**CTP1 (Tricarboxylate transport protein) in Saccharomyces cerevisiae**

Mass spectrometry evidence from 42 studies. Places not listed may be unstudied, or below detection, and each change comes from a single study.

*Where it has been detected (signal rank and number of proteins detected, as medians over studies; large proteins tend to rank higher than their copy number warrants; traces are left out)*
• cultured cells | rank 1100 of 3400 (35 studies, middle half 530 to 2200)

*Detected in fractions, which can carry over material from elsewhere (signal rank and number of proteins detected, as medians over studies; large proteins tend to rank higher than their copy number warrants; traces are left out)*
• cultured cells, mitochondria | rank 400 of 3500 (2 studies, 180 to 620)
• cultured cells, ER membranes, Rtn1 immunoisolation | rank 520 of 2300 (1 study)
• cultured cells, ER membranes, Elo3 immunoisolation | rank 500 of 2100 (1 study)

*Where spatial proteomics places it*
• mitochondrion | yeast cells

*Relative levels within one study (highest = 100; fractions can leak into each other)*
• fractions of cultured cells: ER membranes, Rtn1 immunoisolation 100, carbonate-washed membranes 78, crude membranes 34, whole 25
• fractions of cultured cells: 3,000 g pellet 100, 1,000 g pellet 70, 6,000 g pellet 15

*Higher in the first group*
• 2 h recovery vs YPE growth, wild type — Saccharomyces cerevisiae cells — 3.5-fold (n=3)
• rrp6 deletion vs wild type, both naive — Saccharomyces cerevisiae BY4741 rrp6 deletion cells vs Saccharomyces cerevisiae BY4741 wild-type cells — 5.3-fold (n=4)

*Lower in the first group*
• tunicamycin (4 h) vs untreated — wild-type Saccharomyces cerevisiae cells grown in SCD medium — quantified only in WT untreated (n=4)
• nitrogen limitation (C/N 30) vs carbon limitation — Saccharomyces cerevisiae chemostat cultures at dilution rate 0.2 per hour — 1.3-fold (n=2)
• nitrogen limitation (C/N 50) vs carbon limitation — Saccharomyces cerevisiae chemostat cultures at dilution rate 0.2 per hour — 1.4-fold (n=2)
• oleate vs glucose as carbon source — whole cells of Saccharomyces cerevisiae strain BY4741 — 13-fold (n=4)
• 37 °C vs 23 °C in wild type — mitochondria isolated from Saccharomyces cerevisiae YPH499 cells — 2.7-fold (n=4)

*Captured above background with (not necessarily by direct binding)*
• Pwp2-GFP pull-down vs GFP alone, both with empty vector — GFP-Trap pull-downs from baker's yeast cells — quantified only in Pwp2 ev (n=4)

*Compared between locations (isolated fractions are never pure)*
• Elo3-isolated ER membranes vs whole cell lysate — Saccharomyces cerevisiae cells expressing Elo3 bait grown in SCD complete medium — 6.6-fold higher (n=3)
• Rtn1-isolated ER membranes vs whole cell lysate — Saccharomyces cerevisiae cells expressing Rtn1 bait grown in SCD complete medium — 5.8-fold higher (n=3)